Title: SAUSA300_1908 (Uncharacterized protein) in Staphylococcus aureus

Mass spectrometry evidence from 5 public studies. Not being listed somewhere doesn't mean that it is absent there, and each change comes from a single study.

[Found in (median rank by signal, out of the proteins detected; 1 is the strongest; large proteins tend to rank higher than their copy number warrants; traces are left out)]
cultured cells; rank 730 of 1500 (5 studies, 610 to 910)

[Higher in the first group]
growth in milk vs growth on BHI, in Staphylococcus aureus JE2 (MRSA) cultures grown on agar: 3.3-fold (n=5)
growth in milk vs growth on bovine serum, in Staphylococcus aureus JE2 (MRSA) cultures grown on agar: 5.5-fold (n=5)

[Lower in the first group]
500 µM 2,2-dipyridyl (6 h) vs untreated, in Staphylococcus aureus USA300 LAC wild-type cells grown in TSB: 1.5-fold (n=3)